# Transmembrane protein (TGGT1_247520) in Toxoplasma gondii [S7V1J0]

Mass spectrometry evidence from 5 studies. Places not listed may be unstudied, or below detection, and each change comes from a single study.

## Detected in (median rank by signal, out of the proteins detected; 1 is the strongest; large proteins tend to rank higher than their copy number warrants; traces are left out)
tachyzoites [no. 160 of 4400 (3 studies, 120 to 710)]
cultured cells [no. 160 of 2600 (1 study)]

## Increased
Toxoplasma gondii infection vs uninfected [cultured human cells]: quantified only in infected (n=6)